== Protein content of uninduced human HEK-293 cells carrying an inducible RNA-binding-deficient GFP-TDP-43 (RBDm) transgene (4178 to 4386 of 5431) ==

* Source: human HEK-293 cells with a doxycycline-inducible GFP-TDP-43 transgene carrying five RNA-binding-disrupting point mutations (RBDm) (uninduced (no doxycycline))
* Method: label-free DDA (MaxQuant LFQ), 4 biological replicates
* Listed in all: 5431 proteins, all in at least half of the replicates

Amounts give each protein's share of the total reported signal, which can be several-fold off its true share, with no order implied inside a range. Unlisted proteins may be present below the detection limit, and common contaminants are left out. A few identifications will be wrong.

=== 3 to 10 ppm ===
gene	description
ABI2	Abl interactor 2
ACTR5	Actin-related protein 5
ADGRE5	Adhesion G protein-coupled receptor E5
ALG8	Dolichyl pyrophosphate Glc1Man9GlcNAc2 alpha-1,3-glucosyltransferase
APOBEC3C	DNA dC->dU-editing enzyme APOBEC-3C
ARL2	ADP-ribosylation factor-like protein 2
ASCC2	Activating signal cointegrator 1 complex subunit 2
AURKA	Aurora kinase A
B4GAT1	Beta-1,4-glucuronyltransferase 1
BAG4	BAG family molecular chaperone regulator 4
BCL11A	BCL11 transcription factor A
BLOC1S5	Biogenesis of lysosome-related organelles complex 1 subunit 5
BLTP3B	Bridge-like lipid transfer protein family member 3B
BRMS1L	Breast cancer metastasis-suppressor 1-like protein
BRPF1	Peregrin
CAMKK2	Calcium/calmodulin-dependent protein kinase kinase 2
CARMIL1	F-actin-uncapping protein LRRC16A
CDC25C	M-phase inducer phosphatase 3
CDK5RAP1	Mitochondrial tRNA methylthiotransferase CDK5RAP1
CEP135	Centrosomal protein of 135 kDa
CEP170B	Centrosomal protein of 170 kDa protein B
CHMP2A	Charged multivesicular body protein 2a
CKAP2L	Cytoskeleton-associated protein 2-like
CLK3	Dual specificity protein kinase CLK3
COA1	Cytochrome c oxidase assembly factor 1 homolog
COG1	Conserved oligomeric Golgi complex subunit 1
COL6A1	Collagen alpha-1(VI) chain
COMMD2	COMM domain-containing protein 2
COMMD4	COMM domain-containing protein 4
COMMD6	COMM domain-containing protein 6
CPPED1	Serine/threonine-protein phosphatase CPPED1
CRELD2	Protein disulfide isomerase CRELD2
CST3	Cystatin-C
CXADR	Coxsackievirus and adenovirus receptor
CYB5R4	Cytochrome b5 reductase 4
CYP20A1	Cytochrome P450 20A1
DAPK3	Death-associated protein kinase 3
DCP2	m7GpppN-mRNA hydrolase
DDAH2	Putative hydrolase DDAH2
DENND4C	DENN domain-containing protein 4C
DGCR8	Microprocessor complex subunit DGCR8
DIAPH2	Protein diaphanous homolog 2
DMAC2	Distal membrane-arm assembly complex protein 2
DNAJC13	DnaJ homolog subfamily C member 13
DNAJC6	Auxilin
DNMBP	Dynamin-binding protein
DOT1L	Histone-lysine N-methyltransferase, H3 lysine-79 specific
DPH2	2-(3-amino-3-carboxypropyl)histidine synthase subunit 2
ELAVL2/ELAVL4	ELAV-like protein 2
ELP4	Elongator complex protein 4
EMB	Embigin
ENDOD1	Endonuclease domain-containing 1 protein
ENPP1	Ectonucleotide pyrophosphatase/phosphodiesterase family member 1
ENPP4	Bis(5'-adenosyl)-triphosphatase ENPP4
EPDR1	Mammalian ependymin-related protein 1
ERCC2	General transcription and DNA repair factor IIH helicase subunit XPD
ERCC5	DNA excision repair protein ERCC-5
ERLEC1	Endoplasmic reticulum lectin 1
ESS2	Splicing factor ESS-2 homolog
EXOSC2	Exosome complex component RRP4
EZH2	Histone-lysine N-methyltransferase EZH2
FAM118B	Protein FAM118B
FAM20B	Glycosaminoglycan xylosylkinase
FBXO5	F-box only protein 5
FHIP2A	FHF complex subunit HOOK interacting protein 2A
FKBP14	Peptidyl-prolyl cis-trans isomerase FKBP14
FN3KRP	Ketosamine-3-kinase
FOXO3	Forkhead box protein O3
GALT	Galactose-1-phosphate uridylyltransferase
GAN	Gigaxonin
GEMIN7	Gem-associated protein 7
GFM2	Ribosome-releasing factor 2, mitochondrial
GGA2	ADP-ribosylation factor-binding protein GGA2
GGA3	ADP-ribosylation factor-binding protein GGA3
GJA1	Gap junction alpha-1 protein
GLIPR2	Golgi-associated plant pathogenesis-related protein 1
GNPDA2	Glucosamine-6-phosphate deaminase 2
GPC4	Glypican-4
GTSE1	G2 and S phase-expressed protein 1
HAUS2	HAUS augmin-like complex subunit 2
HDAC3	Histone deacetylase 3
HTRA2	Serine protease HTRA2, mitochondrial
IFT22	Intraflagellar transport protein 22 homolog
IFT81	Intraflagellar transport protein 81 homolog
INTS2	Integrator complex subunit 2
IRF2BPL	Probable E3 ubiquitin-protein ligase IRF2BPL
ITGA2	Integrin alpha-2
JAGN1	Protein jagunal homolog 1
JPH1	Junctophilin-1
KHDC4	KH homology domain-containing protein 4
L2HGDH	L-2-hydroxyglutarate dehydrogenase, mitochondrial
LDAH	Lipid droplet-associated hydrolase
LIN7A	Protein lin-7 homolog A
LRCH3	DISP complex protein LRCH3
LRRFIP2	Leucine-rich repeat flightless-interacting protein 2
LYPLAL1	Lysophospholipase-like protein 1
MAIP1	m-AAA protease-interacting protein 1, mitochondrial
MAN1A2	Mannosyl-oligosaccharide 1,2-alpha-mannosidase IB
MANBAL	Protein MANBAL
MAP2K6	Dual specificity mitogen-activated protein kinase kinase 6
MAP3K7	Mitogen-activated protein kinase kinase kinase 7
MAP7D2	MAP7 domain-containing protein 2
MAPK13	Mitogen-activated protein kinase 13
MAPK9	Mitogen-activated protein kinase 9
MAPKAPK5	MAP kinase-activated protein kinase 5
MBOAT7	Membrane-bound acylglycerophosphatidylinositol O-acyltransferase MBOAT7
MCAM	Cell surface glycoprotein MUC18
MEAF6	Chromatin modification-related protein MEAF6
MED21	Mediator of RNA polymerase II transcription subunit 21
MIB1	E3 ubiquitin-protein ligase MIB1
MIOS	GATOR2 complex protein MIOS
MPHOSPH8	M-phase phosphoprotein 8
MTF2	Metal-response element-binding transcription factor 2
MTFP1	Mitochondrial fission process protein 1
MUL1	Mitochondrial ubiquitin ligase activator of NFKB 1
MYD88	Myeloid differentiation primary response protein MyD88
N4BP1	NEDD4-binding protein 1
NAGA	Alpha-N-acetylgalactosaminidase
NCK1	SH2/SH3 adapter protein NCK1
NCKIPSD	NCK-interacting protein with SH3 domain
NDUFAF1	Complex I intermediate-associated protein 30, mitochondrial
NECAP1	Adaptin ear-binding coat-associated protein 1
NEDD4	E3 ubiquitin-protein ligase NEDD4
NFKB1	Nuclear factor NF-kappa-B p105 subunit
NFRKB	Nuclear factor related to kappa-B-binding protein
NKTR	NK-tumor recognition protein
NPTX1	Neuronal pentraxin-1
NR2F6	Nuclear receptor subfamily 2 group F member 6
NRF1	Nuclear respiratory factor 1
NUDT16L1	Tudor-interacting repair regulator protein
OXSM	3-oxoacyl-[acyl-carrier-protein] synthase, mitochondrial
PDLIM3	PDZ and LIM domain protein 3
PIAS2	E3 SUMO-protein ligase PIAS2
PIAS4	E3 SUMO-protein ligase PIAS4
PMS1	PMS1 protein homolog 1
PNISR	Arginine/serine-rich protein PNISR
PNKP	Bifunctional polynucleotide phosphatase/kinase
POLR1F	DNA-directed RNA polymerase I subunit RPA43
POLR3G	DNA-directed RNA polymerase III subunit RPC7
PPFIBP1	Liprin-beta-1
PPOX	Protoporphyrinogen oxidase
PRKCH	Protein kinase C eta type
PROCR	Endothelial protein C receptor
PRUNE1	Exopolyphosphatase PRUNE1
PTCD1	Pentatricopeptide repeat-containing protein 1, mitochondrial
PTPN12	Tyrosine-protein phosphatase non-receptor type 12
RAB12	Ras-related protein Rab-12
RAB29	Ras-related protein Rab-7L1
RAB4A	Ras-related protein Rab-4A
RABGAP1L	Rab GTPase-activating protein 1-like
RALGAPA1	Ral GTPase-activating protein subunit alpha-1
RASA1	Ras GTPase-activating protein 1
RBFOX2/RBFOX1	RNA binding protein fox-1 homolog 2
RBM15B	Putative RNA-binding protein 15B
RFT1	Man(5)GlcNAc(2)-PP-dolichol translocation protein RFT1
RIOX2	Ribosomal oxygenase 2
RNF138	E3 ubiquitin-protein ligase RNF138
RNF181	E3 ubiquitin-protein ligase RNF181
RNF220	E3 ubiquitin-protein ligase RNF220
RNF25	E3 ubiquitin-protein ligase RNF25
RPAIN	RPA-interacting protein
RPP40	Ribonuclease P protein subunit p40
RWDD4	RWD domain-containing protein 4
SAP30	Histone deacetylase complex subunit SAP30
SDF2	Stromal cell-derived factor 2
SEPTIN3	Neuronal-specific septin-3
SGPP1	Sphingosine-1-phosphate phosphatase 1
SLC35B2	Adenosine 3'-phospho 5'-phosphosulfate transporter 1
SLC5A6	Sodium-dependent multivitamin transporter
SMIM20	Small integral membrane protein 20
SSX2IP	Afadin- and alpha-actinin-binding protein
STAT5B/STAT5A	Signal transducer and activator of transcription 5B
SV2A	Synaptic vesicle glycoprotein 2A
SYF2	Pre-mRNA-splicing factor SYF2
TAOK2	Serine/threonine-protein kinase TAO2
TBC1D9B	TBC1 domain family member 9B
TDRD3	Tudor domain-containing protein 3
TDRKH	Tudor and KH domain-containing protein
TIMM29	Mitochondrial import inner membrane translocase subunit Tim29
TLK2	Serine/threonine-protein kinase tousled-like 2
TMEM263	Transmembrane protein 263
TMEM33	Transmembrane protein 33
TMEM97	Sigma intracellular receptor 2
TONSL	Tonsoku-like protein
TOP3B	DNA topoisomerase 3-beta-1
TRAPPC4	Trafficking protein particle complex subunit 4
TRAPPC9	Trafficking protein particle complex subunit 9
TRIM27	Zinc finger protein RFP
TTC13	Tetratricopeptide repeat protein 13
TTC9C	Tetratricopeptide repeat protein 9C
TUBGCP3	Gamma-tubulin complex component 3
TXNDC15	Thioredoxin domain-containing protein 15
TYSND1	Peroxisomal leader peptide-processing protease
UBR1	E3 ubiquitin-protein ligase UBR1
UNK	RING finger protein unkempt homolog
USP3	Ubiquitin carboxyl-terminal hydrolase 3
USP30	Ubiquitin carboxyl-terminal hydrolase 30
VAV2	Guanine nucleotide exchange factor VAV2
VPS26C	Vacuolar protein sorting-associated protein 26C
WASHC3	WASH complex subunit 3
WASHC5	WASH complex subunit 5
WDR6	tRNA (34-2'-O)-methyltransferase regulator WDR6
XPC	DNA repair protein complementing XP-C cells
YJU2	Splicing factor YJU2
ZDBF2	DBF4-type zinc finger-containing protein 2
ZFP30	Zinc finger protein 30 homolog
ZFP64	Zinc finger protein 64
ZNF503	Zinc finger protein 503
ZYG11B	Protein zyg-11 homolog B